Clean deletion of all stressosome components versus wild-type in unstressed Bacillus subtilis PY79

Unstressed Bacillus subtilis PY79 lacking the RsbR paralogs, YtvA, RsbP and, through a clean deletion spanning rsbRA to rsbS, the core stressosome proteins, was compared with wild-type cells. The rsbRA and rsbS genes lie upstream of rsbT and the other sigma-B regulatory genes in the same operon, so a deletion there could change how the downstream genes are expressed.

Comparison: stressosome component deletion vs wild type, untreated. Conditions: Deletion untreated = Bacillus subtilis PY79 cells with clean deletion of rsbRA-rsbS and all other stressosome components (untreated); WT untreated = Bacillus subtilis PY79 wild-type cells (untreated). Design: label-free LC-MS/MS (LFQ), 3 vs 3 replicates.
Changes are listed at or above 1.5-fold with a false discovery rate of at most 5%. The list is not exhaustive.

Of 1566 proteins tested, 31 were higher and 45 lower in “Deletion untreated” than in “WT untreated”.

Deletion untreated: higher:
gene_name,name,fold,q
yisK,Oxaloacetate tautomerase YisK,5x,0.0008
gbsB,Choline dehydrogenase,4.9x,0.0004
ldh,L-lactate dehydrogenase,4.2x,0.0001
yxiE,Universal stress protein YxiE,3.3x,0.02
hmoA,Heme-degrading monooxygenase HmoA,3.1x,0.04
rpsL,Small ribosomal subunit protein uS12,2.9x,0.0009
gspA,General stress protein A,2.5x,0.007
ymaB,Protein YmaB,2.2x,0.006
pncA,Uncharacterized isochorismatase family protein PncA,2.2x,0.002
ilvC,Ketol-acid reductoisomerase (NADP(+)),1.9x,0.01
ypmA,Uncharacterized protein YpmA,1.8x,0.0009
nadK2,NAD kinase 2,1.8x,0.01
mtlR,Transcriptional regulator MtlR,1.7x,0.006
atpB,ATP synthase subunit a,1.7x,0.05
ywrO,General stress protein 14,1.7x,0.006
yusU,Uncharacterized protein YusU,1.6x,0.03
rpmA,Large ribosomal subunit protein bL27,1.6x,0.002
fabZ,3-hydroxyacyl-[acyl-carrier-protein] dehydratase FabZ,1.6x,0.002
rplR,Large ribosomal subunit protein uL18,1.6x,0.008
ugtP,Processive diacylglycerol beta-glucosyltransferase,1.6x,0.003
plsY,Glycerol-3-phosphate acyltransferase,1.6x,0.04
yfmG,Uncharacterized protein YfmG,1.6x,0.02
rplM,Large ribosomal subunit protein uL13,1.6x,0.03
nfeD1,Membrane protein NfeD1b,1.6x,0.02
yobJ,Uncharacterized protein YobJ,1.6x,0.03
mtnN,5'-methylthioadenosine/S-adenosylhomocysteine nucleosidase,1.6x,0.001
yvaV,Putative HTH-type transcriptional regulator YvaV,1.5x,0.04
qoxA,Quinol oxidase subunit 2,1.5x,0.001
metE,5-methyltetrahydropteroyltriglutamate--homocysteine methyltransferase,1.5x,0.03
ptsH,Phosphocarrier protein HPr,1.5x,0.0009
mtlA,PTS system mannitol-specific EIICB component,1.5x,0.006

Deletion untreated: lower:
gene,name,fold,q
gsiB,Glucose starvation-inducible protein B,14x,0.01
yloU,Uncharacterized protein YloU,6.5x,0.0001
rpmJ,Large ribosomal subunit protein bL36,3.5x,0.02
rbsR,Ribose operon repressor,3.3x,0.005
dctA,C4-dicarboxylate transport protein,2.5x,0.002
rimI,Putative [ribosomal protein bS18]-alanine N-acetyltransferase,2.3x,0.02
yeeF,Toxin YeeF,2.3x,0.01
ywsB,Cell wall-binding protein YwsB,2.2x,0.003
ynzC,UPF0291 protein YnzC,2.2x,0.009
exuR,Probable HTH-type transcriptional repressor ExuR,2.2x,0.0009
rsbX,Phosphoserine phosphatase RsbX,2.1x,0.01
rsbV,Anti-sigma-B factor antagonist,2.1x,0.004
manP,PTS system mannose-specific EIIBCA component,2.1x,0.0001
dps,General stress protein 20U,2x,0.0006
ctc,General stress protein Ctc,1.9x,0.001
yjbI,Group 2 truncated hemoglobin YjbI,1.9x,0.006
spx,Global transcriptional regulator Spx,1.9x,0.01
ytxG,UPF0478 protein YtxG,1.9x,0.004
tagG,Teichoic acid translocation permease protein TagG,1.8x,0.001
manA,Mannose-6-phosphate isomerase ManA,1.8x,0.004
gmuD,6-phospho-beta-glucosidase GmuD,1.8x,0.009
yvyI,Putative mannose-6-phosphate isomerase YvyI,1.7x,0.04
rbsB,Ribose import binding protein RbsB,1.7x,0.0005
iolW,scyllo-inositol 2-dehydrogenase (NADP(+)) IolW,1.7x,0.005
kdgR,HTH-type transcriptional regulator KdgR,1.7x,0.01
ywdI,Uncharacterized protein YwdI,1.6x,0.01
ypcP,5'-3' exonuclease,1.6x,0.003
ypbS,Uncharacterized protein YpbS,1.6x,0.005
treP,PTS system trehalose-specific EIIBC component,1.6x,0.0009
rsbW,Serine-protein kinase RsbW,1.6x,0.002
ywnG,Uncharacterized protein YwnG,1.6x,0.02
mcpC,Methyl-accepting chemotaxis protein McpC,1.6x,0.006
cdaA,Cyclic di-AMP synthase CdaA,1.6x,0.02
yezE,Uncharacterized HTH-type transcriptional regulator YezE,1.6x,0.02
yrvD,Uncharacterized protein YrvD,1.6x,0.04
sigB,RNA polymerase sigma-B factor,1.5x,0.004

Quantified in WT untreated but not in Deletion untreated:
symbol,description,replicates_detected
rsbT,Serine/threonine-protein kinase RsbT,3/3
rsbRA,RsbT co-antagonist protein RsbRA,3/3
rsbRB,RsbT co-antagonist protein RsbRB,3/3
ydaG,General stress protein 26,3/3
ydgF,Uncharacterized transporter YdgF,3/3
pfyP,Blue-light photoreceptor,3/3
cdsA,Phosphatidate cytidylyltransferase,3/3
rsbRC,RsbT co-antagonist protein RsbRC,3/3
yhfO,Uncharacterized N-acetyltransferase YhfO,3/3

Proteins of the deleted genes, RsbRA, RsbRB, RsbRC and the blue-light sensor YtvA (listed as PfyP), were not detected in the deletion strain, as expected. The kinase RsbT, encoded just downstream of rsbS, was also not detected, and RsbV and RsbX from the same operon were lower. Several sigma-B-dependent proteins, including GsiB, Ctc and Dps, were also lower.